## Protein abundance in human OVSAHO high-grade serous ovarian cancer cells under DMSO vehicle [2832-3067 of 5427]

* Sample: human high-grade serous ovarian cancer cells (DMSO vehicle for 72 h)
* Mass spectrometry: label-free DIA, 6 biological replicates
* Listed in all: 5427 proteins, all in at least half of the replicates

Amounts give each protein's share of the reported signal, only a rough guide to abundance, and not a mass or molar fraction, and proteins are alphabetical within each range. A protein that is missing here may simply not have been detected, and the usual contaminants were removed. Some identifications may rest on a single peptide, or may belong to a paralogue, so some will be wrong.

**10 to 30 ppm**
symbol	name
AARS2	Alanine--tRNA ligase, mitochondrial
ABHD16A	Phosphatidylserine lipase ABHD16A
ACO1	Cytoplasmic aconitate hydratase
ACSS3	Acyl-CoA synthetase short-chain family member 3, mitochondrial
ACYP2	Acylphosphatase-2
ALG2	Alpha-1,3/1,6-mannosyltransferase ALG2
ANOS1	Anosmin-1
AP3B1	AP-3 complex subunit beta-1
APOE	Apolipoprotein E
ARFIP1	Arfaptin-1
ARHGAP29	Rho GTPase-activating protein 29
ARHGAP4	Rho GTPase-activating protein 4
ARHGEF5	Rho guanine nucleotide exchange factor 5
ARMC10	Armadillo repeat-containing protein 10
ATP13A1	Endoplasmic reticulum transmembrane helix translocase
B3GAT3	Galactosylgalactosylxylosylprotein 3-beta-glucuronosyltransferase 3
BAG4	BAG family molecular chaperone regulator 4
BAZ2A	Bromodomain adjacent to zinc finger domain protein 2A
BCAT2	Branched-chain-amino-acid aminotransferase, mitochondrial
BCKDHA	2-oxoisovalerate dehydrogenase subunit alpha, mitochondrial
BID	BH3-interacting domain death agonist
BLOC1S2	Biogenesis of lysosome-related organelles complex 1 subunit 2
BPGM	Bisphosphoglycerate mutase
CARMIL1	F-actin-uncapping protein LRRC16A
CCDC86	Coiled-coil domain-containing protein 86
CCNE1	G1/S-specific cyclin-E1
CD99L2	CD99 antigen-like protein 2
CDC42BPB	Serine/threonine-protein kinase MRCK beta
CDCA8	Borealin
CDKN2C	Cyclin-dependent kinase 4 inhibitor C
CERS2	Ceramide synthase 2
CHAMP1	Chromosome alignment-maintaining phosphoprotein 1
CHCHD6	MICOS complex subunit MIC25
CHMP3	Charged multivesicular body protein 3
CHP1	Calcineurin B homologous protein 1
CHTOP	Chromatin target of PRMT1 protein
CLUH	Clustered mitochondria protein homolog
COA3	Cytochrome c oxidase assembly factor 3 homolog, mitochondrial
COMMD10	COMM domain-containing protein 10
COMMD8	COMM domain-containing protein 8
COMP	Cartilage oligomeric matrix protein
COMTD1	Catechol O-methyltransferase domain-containing protein 1
CRELD1	Protein disulfide isomerase CRELD1
CWC15	Spliceosome-associated protein CWC15 homolog
CYB5A	Cytochrome b5
DACH1	Dachshund homolog 1
DCAF13	DDB1- and CUL4-associated factor 13
DCPS	m7GpppX diphosphatase
DDX54	ATP-dependent RNA helicase DDX54
DHX16	Pre-mRNA-splicing factor ATP-dependent RNA helicase DHX16
DHX57	Putative ATP-dependent RNA helicase DHX57
DNTTIP2	Deoxynucleotidyltransferase terminal-interacting protein 2
DSP	Desmoplakin
DUS3L	tRNA-dihydrouridine(47) synthase [NAD(P)(+)]-like
DUSP3	Dual specificity protein phosphatase 3
EIF2B3	Translation initiation factor eIF2B subunit gamma
EMC10	ER membrane protein complex subunit 10
EPM2A	Laforin, isoform 9
FAM114A1	Protein NOXP20
FAM83H	Protein FAM83H
FBXO22	F-box only protein 22
FLAD1	FAD synthase
FXN	Frataxin, mitochondrial
GABARAP	Gamma-aminobutyric acid receptor-associated protein
GABPA	GA-binding protein alpha chain
GALNS	N-acetylgalactosamine-6-sulfatase
GATD1	Glutamine amidotransferase-like class 1 domain-containing protein 1
GIT1	ARF GTPase-activating protein GIT1
GLIPR2	Golgi-associated plant pathogenesis-related protein 1
GMPR2	GMP reductase 2
GOLGA3	Golgin subfamily A member 3
GOLPH3	Golgi phosphoprotein 3
GPATCH4	G patch domain-containing protein 4
GPD2	Glycerol-3-phosphate dehydrogenase, mitochondrial
GPHN	Gephyrin
GPKOW	G-patch domain and KOW motifs-containing protein
GSK3B	Glycogen synthase kinase-3 beta
GTF2F1	General transcription factor IIF subunit 1
GUK1	Guanylate kinase
HACD3	Very-long-chain (3R)-3-hydroxyacyl-CoA dehydratase 3
HEATR3	HEAT repeat-containing protein 3
HS2ST1	Heparan sulfate 2-O-sulfotransferase 1
HTATSF1	17S U2 SnRNP complex component HTATSF1
IFT22	Intraflagellar transport protein 22 homolog
IGSF8	Immunoglobulin superfamily member 8
IKBKB	Inhibitor of nuclear factor kappa-B kinase subunit beta
INO80E	INO80 complex subunit E
INPPL1	Phosphatidylinositol 3,4,5-trisphosphate 5-phosphatase 2
IQGAP3	Ras GTPase-activating-like protein IQGAP3
ISCA1	Iron-sulfur cluster assembly 1 homolog, mitochondrial
ISCU	Iron-sulfur cluster assembly enzyme ISCU
ISOC2	Isochorismatase domain-containing protein 2
KANK2	KN motif and ankyrin repeat domain-containing protein 2
KIF15	Kinesin-like protein KIF15
KYAT3	Kynurenine--oxoglutarate transaminase 3
LARP7	La-related protein 7
LIMCH1	LIM and calponin homology domains-containing protein 1
LIMD1	LIM domain-containing protein 1
LRATD2	Protein LRATD2
LRWD1	Leucine-rich repeat and WD repeat-containing protein 1
MACROD1	ADP-ribose glycohydrolase MACROD1
MAD2L1	Mitotic spindle assembly checkpoint protein MAD2A
MAK16	Protein MAK16 homolog
MAL2	Protein MAL2
MAN2B1	Lysosomal alpha-mannosidase
MBD1	Methyl-CpG-binding domain protein 1
MCMBP	Mini-chromosome maintenance complex-binding protein
MEAF6	Chromatin modification-related protein MEAF6
MECR	Enoyl-[acyl-carrier-protein] reductase, mitochondrial
MED10	Mediator of RNA polymerase II transcription subunit 10
MEIS1	Homeobox protein Meis1
METTL2B	tRNA N(3)-cytidine methyltransferase METTL2B
MRPL44	Large ribosomal subunit protein mL44
MRPL46	Large ribosomal subunit protein mL46
MRPL48	Large ribosomal subunit protein mL48
NAA20	N-alpha-acetyltransferase 20
NCBP3	Nuclear cap-binding protein subunit 3
NDRG2	Protein NDRG2
NDUFA6	NADH dehydrogenase [ubiquinone] 1 alpha subcomplex subunit 6
NDUFA7	NADH dehydrogenase [ubiquinone] 1 alpha subcomplex subunit 7
NEK9	Serine/threonine-protein kinase Nek9
NELFE	Negative elongation factor E
NFIX	Nuclear factor 1 X-type
NIT1	Deaminated glutathione amidase
NKRF	NF-kappa-B-repressing factor
NOL11	Nucleolar protein 11
NOTCH2	Neurogenic locus notch homolog protein 2
NSUN4	5-cytosine rRNA methyltransferase NSUN4
NSUN5	28S rRNA (cytosine-C(5))-methyltransferase
NTMT1	N-terminal Xaa-Pro-Lys N-methyltransferase 1
NUF2	Kinetochore protein Nuf2
NUFIP2	FMR1-interacting protein NUFIP2
NUP54	Nucleoporin p54
OCRL	Inositol polyphosphate 5-phosphatase OCRL
OGDHL	2-oxoglutarate dehydrogenase-like, mitochondrial
OPHN1	Oligophrenin-1
OTUD4	OTU domain-containing protein 4
PANK4	4'-phosphopantetheine phosphatase
PCF11	Pre-mRNA cleavage complex 2 protein Pcf11
PDLIM2	PDZ and LIM domain protein 2
PGS1	CDP-diacylglycerol--glycerol-3-phosphate 3-phosphatidyltransferase, mitochondrial
PHC2	Polyhomeotic-like protein 2
PHF14	PHD finger protein 14
PHRF1	PHD and RING finger domain-containing protein 1
PKN2	Serine/threonine-protein kinase N2
PLXNB2	Plexin-B2
PNISR	Arginine/serine-rich protein PNISR
PNPLA6	Patatin-like phospholipase domain-containing protein 6
POGLUT2	Protein O-glucosyltransferase 2
POLA1	DNA polymerase alpha catalytic subunit
POLDIP2	Polymerase delta-interacting protein 2
POLRMT	DNA-directed RNA polymerase, mitochondrial
POP1	Ribonucleases P/MRP protein subunit POP1
PPIC	Peptidyl-prolyl cis-trans isomerase C
PPIL3	Peptidyl-prolyl cis-trans isomerase-like 3
PPM1A	Protein phosphatase 1A
PPP1R8	Nuclear inhibitor of protein phosphatase 1
PPP2R1B	Serine/threonine-protein phosphatase 2A 65 kDa regulatory subunit A beta isoform
PPP6R1	Serine/threonine-protein phosphatase 6 regulatory subunit 1
PRCC	Proline-rich protein PRCC
PSMG3	Proteasome assembly chaperone 3
PTDSS2	Phosphatidylserine synthase 2
PUS7	Pseudouridylate synthase 7 homolog
RAB32	Ras-related protein Rab-32
RABL2A/RABL2B	Rab-like protein 2A
RAI1	Retinoic acid-induced protein 1
RAI14	Ankycorbin
RAP2B	Ras-related protein Rap-2b
RBMS1	RNA-binding motif, single-stranded-interacting protein 1
RFX5	DNA-binding protein RFX5
RIMOC1	RAB7A-interacting MON1-CCZ1 complex subunit 1
RNASET2	Ribonuclease T2
RPL26L1	Ribosomal protein uL24-like
RPP30	Ribonuclease P protein subunit p30
RPS6KA3	Ribosomal protein S6 kinase alpha-3
RRP36	Ribosomal RNA processing protein 36 homolog
SCYL2	SCY1-like protein 2
SDC2	Syndecan-2
SGPL1	Sphingosine-1-phosphate lyase 1
SHC1	SHC-transforming protein 1
SLC39A14	Metal cation symporter ZIP14
SLC39A7	Zinc transporter SLC39A7
SLC44A1	Choline transporter-like protein 1
SLC44A2	Choline transporter-like protein 2
SMARCA1	SWI/SNF-related matrix-associated actin-dependent regulator of chromatin subfamily A member 1
SMARCD2	SWI/SNF-related matrix-associated actin-dependent regulator of chromatin subfamily D member 2
SNAP23	Synaptosomal-associated protein 23
SOAT1	Sterol O-acyltransferase 1
SPNS1	Protein spinster homolog 1
SRCIN1	SRC kinase signaling inhibitor 1
SRGAP2	SLIT-ROBO Rho GTPase-activating protein 2
STX12	Syntaxin-12
STXBP3	Syntaxin-binding protein 3
SUGP1	SURP and G-patch domain-containing protein 1
SUOX	Sulfite oxidase, mitochondrial
SUPT7L	STAGA complex 65 subunit gamma
SVIL	Supervillin
SWAP70	Switch-associated protein 70
TBC1D5	TBC1 domain family member 5
TBRG4	FAST kinase domain-containing protein 4
TDRKH	Tudor and KH domain-containing protein
THBS4	Thrombospondin-4
THOC2	THO complex subunit 2
THOC3	THO complex subunit 3
TIMM13	Mitochondrial import inner membrane translocase subunit Tim13
TJAP1	Tight junction-associated protein 1
TJP1	Tight junction protein 1
TM9SF3	Transmembrane 9 superfamily member 3
TMEM100	Transmembrane protein 100
TMEM120A	Transmembrane protein 120A
TMEM201	Transmembrane protein 201
TMEM97	Sigma intracellular receptor 2
TRNT1	CCA tRNA nucleotidyltransferase 1, mitochondrial
TSC2	Tuberin
TSC22D4	TSC22 domain family protein 4
TUBB3	Tubulin beta-3 chain
UBR7	Putative E3 ubiquitin-protein ligase UBR7
UFL1	E3 UFM1-protein ligase 1
UNC45A	Protein unc-45 homolog A
USP4	Ubiquitin carboxyl-terminal hydrolase 4
USP7	Ubiquitin carboxyl-terminal hydrolase 7
VRK1	Serine/threonine-protein kinase VRK1
VWA8	von Willebrand factor A domain-containing protein 8
WASH3P/WASH2P	Putative WAS protein family homolog 3
WASH6P	WAS protein family homolog 6
WASHC3	WASH complex subunit 3
WDR91	WD repeat-containing protein 91
WFS1	Wolframin
WTAP	Pre-mRNA-splicing regulator WTAP
XPO7	Exportin-7
XRCC4	DNA repair protein XRCC4
YBX2	Y-box-binding protein 2
YTHDC1	YTH domain-containing protein 1
ZC3HC1	Zinc finger C3HC-type protein 1
ZNF384	Zinc finger protein 384
ZNF608	Zinc finger protein 608